## eIF2B-gamma, eIF2B-gamma in Drosophila melanogaster

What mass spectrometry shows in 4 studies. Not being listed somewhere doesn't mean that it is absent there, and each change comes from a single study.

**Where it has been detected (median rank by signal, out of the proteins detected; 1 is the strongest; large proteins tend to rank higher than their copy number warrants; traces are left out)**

• S2R+ cells — #1400 of 4200 (1 study)
• whole body — #1800 of 3100 (1 study)
• head — #2500 of 5300 (1 study)

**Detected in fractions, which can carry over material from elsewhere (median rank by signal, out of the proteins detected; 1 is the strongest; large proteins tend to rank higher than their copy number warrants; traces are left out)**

• embryo, nucleus — #960 of 3600 (1 study)